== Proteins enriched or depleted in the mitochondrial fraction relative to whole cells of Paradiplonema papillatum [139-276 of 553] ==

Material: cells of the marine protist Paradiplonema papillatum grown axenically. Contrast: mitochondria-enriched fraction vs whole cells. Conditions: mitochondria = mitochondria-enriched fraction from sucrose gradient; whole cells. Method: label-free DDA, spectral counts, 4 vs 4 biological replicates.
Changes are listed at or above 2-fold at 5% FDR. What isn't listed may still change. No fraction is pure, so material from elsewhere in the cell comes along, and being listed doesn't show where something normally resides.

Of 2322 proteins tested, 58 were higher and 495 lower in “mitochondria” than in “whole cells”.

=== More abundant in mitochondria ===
DIPPA_05073.mRNA.1 Putative leucine-rich repeat-containing protein DDB_G0290503  2.6×
DIPPA_35656.mRNA.1 hypothetical protein  2.5×
DIPPA_25253.mRNA.1 Putative serine protease F56F10.1  2.5×
DIPPA_29006.mRNA.1 hypothetical protein PTSG_04950  2.3×
DIPPA_10890.mRNA.1 Hydroxylamine reductase  2.3×
DIPPA_04229.mRNA.1 2-oxoglutarate dehydrogenase mitochondrial  2.3×
DIPPA_03621.mRNA.1 Probable 3-hydroxyisobutyrate dehydrogenase mitochondrial  2.1×
DIPPA_15533.mRNA.1 Congested-like trachea protein  2.1×
DIPPA_11377.mRNA.1 Gamma-glutamyl phosphate reductase  2.1×
DIPPA_05857.mRNA.1 hypothetical protein  2.1×

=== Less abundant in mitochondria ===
DIPPA_24574.mRNA.1  15×
DIPPA_22663.mRNA.1 ATP-dependent RNA helicase uap56  15×
DIPPA_24838.mRNA.1 40S ribosomal protein S5  15×
DIPPA_24500.mRNA.1 Probable glutamate--tRNA ligase cytoplasmic  15×
DIPPA_32788.mRNA.1 Superoxide dismutase  15×
DIPPA_24260.mRNA.1 Sex-lethal homolog  14×
DIPPA_02118.mRNA.1 hypothetical protein  14×
DIPPA_33414.mRNA.1 ATP-dependent RNA helicase DBP2  14×
DIPPA_05630.mRNA.1 Fumarylacetoacetase  13×
DIPPA_07808.mRNA.1 40S ribosomal protein SA  13×
DIPPA_01301.mRNA.1  13×
DIPPA_27834.mRNA.1  12×
DIPPA_12519.mRNA.1 40S ribosomal protein S6  12×
DIPPA_35657.mRNA.1 ATP-dependent RNA helicase FAL1  12×
DIPPA_11499.mRNA.1 Phospho-2-dehydro-3-deoxyheptonate aldolase Phe-sensitive  12×
DIPPA_28182.mRNA.1 La protein homolog  12×
DIPPA_07782.mRNA.1  12×
DIPPA_09940.mRNA.1  12×
DIPPA_34022.mRNA.1 hypothetical protein Tco025E_05491  12×
DIPPA_17499.mRNA.1 3-oxoacyl-[acyl-carrier-protein] reductase FabG  12×
DIPPA_04069.mRNA.1  11×
DIPPA_18919.mRNA.1 hypothetical protein  11×
DIPPA_34398.mRNA.1 nuclear segregation protein putative  11×
DIPPA_06236.mRNA.1 Protein SCP160  11×
DIPPA_10826.mRNA.1 40S ribosomal protein S2-2  11×
DIPPA_34509.mRNA.1  11×
DIPPA_03340.mRNA.1 NADH-cytochrome b5 reductase 2  10×
DIPPA_15219.mRNA.1  10×
DIPPA_16497.mRNA.1  10×
DIPPA_08781.mRNA.1 Kinesin heavy chain  10×
DIPPA_12843.mRNA.1 RNA-binding protein BRN1  10×
DIPPA_06228.mRNA.1  9.7×
DIPPA_32745.mRNA.1 Aspartyl aminopeptidase 4  9.5×
DIPPA_07851.mRNA.1  9.5×
DIPPA_26227.mRNA.1 Ubiquitin-conjugating enzyme E2 10  9.3×
DIPPA_28807.mRNA.1 hypothetical protein  9.3×
DIPPA_21784.mRNA.1  9.2×
DIPPA_16555.mRNA.1  8.9×
DIPPA_31879.mRNA.1 60S ribosomal protein L7  8.8×
DIPPA_20103.mRNA.1 Glutathione S-transferase 1 isoform D  8.6×
DIPPA_23040.mRNA.1  8.4×
DIPPA_04824.mRNA.1  8.3×
DIPPA_10731.mRNA.1  8.3×
DIPPA_11530.mRNA.1 60S ribosomal protein L8-1  8.2×
TR81665__c0_g1_i1__m.16197 #MITO 0 #PFAM 2 x PF00076.17 RRM_1 RNA recognition motif. (a.k.a. RRM, RBD, or RNP domain)  8.1×
DIPPA_05161.mRNA.1  7.9×
DIPPA_23476.mRNA.1  7.9×
DIPPA_32260.mRNA.1 hypothetical protein  7.9×
DIPPA_16031.mRNA.1 hypothetical protein  7.5×
DIPPA_21017.mRNA.1  7.1×
DIPPA_00043.mRNA.1 Probable secretory pathway GDP dissociation inhibitor 1  7×
DIPPA_06574.mRNA.1 60S ribosomal protein L18a-2  7×
DIPPA_16038.mRNA.1 Guanosine nucleotide diphosphate dissociation inhibitor 2  6.9×
DIPPA_28415.mRNA.1 Protein psi1  6.8×
DIPPA_02875.mRNA.1  6.7×
DIPPA_21500.mRNA.1 60S acidic ribosomal protein P0-1  6.7×
DIPPA_32619.mRNA.1  6.6×
DIPPA_09352.mRNA.1  6.6×
DIPPA_07823.mRNA.1 60S ribosomal protein L17  6.5×
DIPPA_00523.mRNA.1  6.5×
DIPPA_12052.mRNA.1  6.5×
DIPPA_03543.mRNA.1 mRNA export factor elf1  6.3×
DIPPA_05595.mRNA.1 Serine/threonine-protein kinase AFC2  6.2×
DIPPA_15650.mRNA.1  6.2×

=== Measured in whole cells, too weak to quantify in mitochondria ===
DIPPA_03831.mRNA.1  4/4 replicates
DIPPA_16986.mRNA.1 CBL-interacting protein kinase 23  4/4 replicates
DIPPA_10360.mRNA.1 Coronin-A  4/4 replicates
DIPPA_03615.mRNA.1 Nitrile-specifier protein 5  4/4 replicates
DIPPA_11797.mRNA.1 Glutathione S-transferase 4  4/4 replicates
DIPPA_02934.mRNA.1  4/4 replicates
DIPPA_33940.mRNA.1  4/4 replicates
DIPPA_30013.mRNA.1 40S ribosomal protein S23  4/4 replicates
DIPPA_20303.mRNA.1 Putative serine/threonine-protein kinase A  4/4 replicates
DIPPA_00207.mRNA.1  4/4 replicates
DIPPA_31694.mRNA.1 BTB/POZ domain-containing protein At2g30600  4/4 replicates
DIPPA_29361.mRNA.1 Alcohol dehydrogenase class-3  4/4 replicates
DIPPA_31791.mRNA.1 ADP-ribosylation factor-like protein 3  4/4 replicates
DIPPA_31912.mRNA.1 hypothetical protein  4/4 replicates
DIPPA_26141.mRNA.1  4/4 replicates
DIPPA_11393.mRNA.1  4/4 replicates
DIPPA_01494.mRNA.1 hypothetical protein  4/4 replicates
DIPPA_06407.mRNA.1  4/4 replicates
DIPPA_06896.mRNA.1 Protein decapping 5  4/4 replicates
DIPPA_12133.mRNA.1 Probable nucleoredoxin 3  4/4 replicates
DIPPA_18549.mRNA.1 SCF ubiquitin ligase complex protein SKP1a  4/4 replicates
DIPPA_06235.mRNA.1 Protein elav  4/4 replicates
DIPPA_09508.mRNA.1 Polyadenylate-binding protein cytoplasmic and nuclear  4/4 replicates
DIPPA_15780.mRNA.1 Proteasome subunit alpha type-6  4/4 replicates
DIPPA_00466.mRNA.1 Asparagine--tRNA ligase cytoplasmic  4/4 replicates
DIPPA_33974.mRNA.1 Major vault protein  4/4 replicates
DIPPA_26297.mRNA.1 T-complex protein 1 subunit epsilon  4/4 replicates
DIPPA_07446.mRNA.1 hypothetical protein Tco025E_06130  4/4 replicates
DIPPA_30670.mRNA.1  4/4 replicates
DIPPA_26007.mRNA.1 Proteasome subunit alpha type-7  4/4 replicates
DIPPA_17145.mRNA.1 Alanine--tRNA ligase  4/4 replicates
DIPPA_15177.mRNA.1  4/4 replicates
DIPPA_35326.mRNA.1  4/4 replicates
DIPPA_30675.mRNA.1  4/4 replicates
DIPPA_02040.mRNA.1 hypothetical protein TraAM80_06864  4/4 replicates
DIPPA_01255.mRNA.1  3/4 replicates
DIPPA_28917.mRNA.1 Argininosuccinate synthase  4/4 replicates
DIPPA_07979.mRNA.1  4/4 replicates
DIPPA_02090.mRNA.1 Peptidyl-prolyl cis-trans isomerase B  4/4 replicates
DIPPA_32106.mRNA.1  4/4 replicates
DIPPA_24847.mRNA.1 Triosephosphate isomerase  4/4 replicates
DIPPA_20868.mRNA.1 hypothetical protein  3/4 replicates
DIPPA_08083.mRNA.1  4/4 replicates
DIPPA_21916.mRNA.1 Obg-like ATPase 1  4/4 replicates
DIPPA_18714.mRNA.1  4/4 replicates
DIPPA_28502.mRNA.1 Methionyl-tRNA formyltransferase  4/4 replicates
DIPPA_22287.mRNA.1  4/4 replicates
DIPPA_21414.mRNA.1 Major vault protein  4/4 replicates
DIPPA_10854.mRNA.1  4/4 replicates
DIPPA_05004.mRNA.1 Acetyl-CoA carboxylase  4/4 replicates
DIPPA_24265.mRNA.1  4/4 replicates
DIPPA_30300.mRNA.1 40S ribosomal protein S6  4/4 replicates
DIPPA_25913.mRNA.1 Uncharacterized protein L780  4/4 replicates
DIPPA_26237.mRNA.1 Nuclear transport factor 2  4/4 replicates
DIPPA_28257.mRNA.1  4/4 replicates
DIPPA_04064.mRNA.1 UDP-glucose 6-dehydrogenase 5  4/4 replicates
DIPPA_12128.mRNA.1 hypothetical protein  4/4 replicates
DIPPA_30776.mRNA.1 Calcium-binding protein NCSA  4/4 replicates
DIPPA_10743.mRNA.1 hypothetical protein  4/4 replicates
DIPPA_25791.mRNA.1 Putative dTDP-D-glucose 4 6-dehydratase  4/4 replicates
DIPPA_18478.mRNA.1  4/4 replicates
DIPPA_06388.mRNA.1 Eukaryotic translation initiation factor 5A-3  4/4 replicates
DIPPA_26814.mRNA.1 2 3-bisphosphoglycerate-independent phosphoglycerate mutase  4/4 replicates
DIPPA_19245.mRNA.1 ADP-ribosylation factor  4/4 replicates